**PGF1a**

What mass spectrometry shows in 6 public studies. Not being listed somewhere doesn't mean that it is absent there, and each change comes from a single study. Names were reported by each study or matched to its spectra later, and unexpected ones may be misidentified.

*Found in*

blood serum (Mus musculus)	3 studies
liver (Homo sapiens)	1 study
blood plasma (Homo sapiens)	1 study
heart (Mus musculus)	1 study
colon (Rattus norvegicus)	1 study

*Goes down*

tumor-adjacent normal colon of male F344 Pirc rats | high-dose TP-252 plus naproxen vs control diet | 1.7× (n=7)